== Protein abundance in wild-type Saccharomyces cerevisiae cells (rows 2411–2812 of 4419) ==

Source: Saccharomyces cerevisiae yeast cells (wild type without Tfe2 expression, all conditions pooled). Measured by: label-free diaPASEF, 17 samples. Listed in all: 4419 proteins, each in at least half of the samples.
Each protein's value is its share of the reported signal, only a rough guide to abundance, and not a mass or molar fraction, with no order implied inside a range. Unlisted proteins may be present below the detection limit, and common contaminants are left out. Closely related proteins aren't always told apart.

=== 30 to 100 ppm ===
* ABZ2
* ACL4
* ALG12
* AOS1
* ATG3
* AVT7
* BIO2
* BOL2
* BRF1
* CAB3
* CDC31
* CDC9
* CHS6
* CIS3
* DAM1
* DNF3
* ECM25
* FKH1
* FPK1
* GPI8
* HBT1
* HIS6
* LAM5
* LTV1
* MBR1
* NUS1
* PAF1
* PEA2
* PHA2
* POP2
* PRP21
* PTC1
* RIO1
* RRP15
* RRP42
* RTC3
* SAM35
* SEC6
* SGT1
* SKT5
* SMX2
* STB3
* STE2
* STR2
* TBF1
* UBP16
* UBX5
* UFE1
* VCX1
* VPS16
* YMR124W
* YOR289W
* YPT10

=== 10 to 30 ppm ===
* AAT1
* ACB1
* ACF2
* AEP2
* AGE1
* AGE2
* AI1
* AIM11
* AIR2
* AKL1
* ALE1
* ALY2
* ANT1
* APA2
* ARA2
* ARF3
* ARG82
* ARH1
* AST2
* ATG19
* ATG20
* ATG27
* ATG40
* BDP1
* BEM2
* BER1
* BIO3
* BUD14
* BUD17
* BUD23
* BUD3
* BUL2
* BUR6
* CAC2
* CAF4
* CDC27
* CDC50
* CHS3
* CLB2
* CLP1
* CMC2
* CMR1
* CNA1
* COA3
* COA6
* COG3
* COQ10
* COQ8
* COX5B
* CPD1
* CSR2
* CUZ1
* CYC7
* DBP7
* DCP1
* DCR2
* DGA1
* DIG1
* DMA1
* DPB2
* DPH1
* DPP1
* DTD1
* DUG3
* EAR1
* ECM4
* EDC1
* EFM1
* EMG1
* ENT4
* ENV9
* EPL1
* ESF2
* EXP1
* FAR8
* FCP1
* FMP25
* FMP32
* FMP40
* FMP42
* FMT1
* FRQ1
* FTH1
* FUN30
* FYV6
* GCR2
* GEA1
* GEM1
* GEP3
* GEP4
* GIM3
* GPB2
* GPG1
* GPI11
* GPI12
* GPI13
* GPM2
* GPN2
* GRR1
* GRX8
* HAL5
* HAP2
* HEM25
* HIS2
* HMG2
* HOS2
* HRT1
* HSE1
* HSL7
* HSM3
* HSV2
* ICE2
* IES1
* IES6
* INP52
* INP54
* IOC2
* ISU1
* ITC1
* IZH3
* JEM1
* JIP4
* JIP5
* KIN2
* KSS1
* LCB3
* LCP5
* LEU3
* LIP2
* LNP1
* LOS1
* LRO1
* LSM2
* LTO1
* LYP1
* MAD1
* MAF1
* MAG1
* MAK10
* MET18
* MET8
* MID2
* MKK1
* MLP1
* MMS2
* MMT2
* MNS1
* MON2
* MOT1
* MOT2
* MRF1
* MRP10
* MRPL16
* MRX1
* MRX12
* MRX9
* MSC2
* MSH6
* MSW1
* MTD1
* MTR10
* MUK1
* MUP1
* MVP1
* MYO4
* MZM1
* NBR9
* NCS2
* NHP10
* NMA1
* NMA2
* NMD2
* NOP8
* NSL1
* NTE1
* NUP192
* NUT1
* NVJ1
* NYV1
* OPI1
* OPY2
* OSW7
* OXR1
* PAH1
* PBN1
* PBP2
* PCF11
* PCL6
* PDR17
* PET100
* PET54
* PET8
* PEX19
* PEX8
* PFF1
* PHO84
* PHS1
* PIH1
* PIK1
* PIN4
* PKC1
* PNT1
* POP1
* POP5
* PPZ2
* PRI2
* PRM4
* PRP2
* PRP28
* PSP1
* PTC6
* PTP2
* QRI7
* RAF1
* RAM1
* RAM2
* RFX1
* RGA2
* RGD2
* RGR1
* RHB1
* RIM15
* RMT2
* RNA14
* RNH70
* ROD1
* ROM2
* RPB11
* RPB8
* RPC17
* RPE1
* RRP17
* RRP40
* RRP45
* RRT2
* RSC1
* RTG3
* RTN2
* RTT106
* RXT3
* SAC7
* SAP1
* SAP185
* SAS3
* SBE22
* SCO1
* SCP1
* SCS3
* SCY1
* SEC10
* SEC20
* SEC5
* SEF1
* SEN54
* SET2
* SFL1
* SGD1
* SIN4
* SIR4
* SKG1
* SML1
* SNF6
* SNU114
* SOL4
* SPC25
* SPC29
* SPC34
* SPE1
* SPO14
* SPS100
* SPT8
* SRY1
* SSY5
* STE12
* STE18
* STE20
* STE50
* STT4
* STU2
* SUM1
* SWC4
* SWS2
* TAZ1
* TCM62
* TEL2
* TFB6
* TFG2
* THI6
* THI80
* THO2
* TIM17
* TIP20
* TMC1
* TOM1
* TOR1
* TPM2
* TRI1
* TRM11
* TRM13
* TRS130
* TSC13
* UBP13
* UBX7
* UGO1
* UME1
* URB2
* UTR1
* VAC14
* VOA1
* VPS35
* VPS45
* XDJ1
* YAE1
* YAP1
* YBL029C-A
* YBR242W
* YDL183C
* YDR239C
* YDR248C
* YDR391C
* YFH7
* YGR026W
* YGR117C
* YGR201C
* YIF1
* YIR035C
* YKL065W-A
* YKL187C
* YLF2
* YLR225C
* YLR345W
* YMR187C
* YNL011C
* YNR065C
* YOL107W
* YOR022C
* YOR111W
* YPK2
* YPK9
* YPL247C
* YPP1
* YPR022C
* YPR063C
* YSC83
* YSF3
* YSP2
* YUH1
* ZDS1
* ZIM17